Title: Danio rerio icn2 Protein S100

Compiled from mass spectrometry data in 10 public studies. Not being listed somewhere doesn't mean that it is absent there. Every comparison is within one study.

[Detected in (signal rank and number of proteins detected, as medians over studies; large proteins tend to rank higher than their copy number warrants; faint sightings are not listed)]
* larval trunk; rank 100 of 5700 (1 study)
* eye; rank 180 of 1700 (2 studies, 80 to 290)
* sperm; rank 340 of 4700 (1 study)
* embryo; rank 240 of 1000 (2 studies)
* larva; rank 860 of 3700 (2 studies, 810 to 910)
* liver; rank 450 of 700 (1 study)
* atrium; rank 1300 of 5300 (1 study)
* testis; rank 660 of 1100 (1 study)
* ventricle; rank 1500 of 5000 (1 study)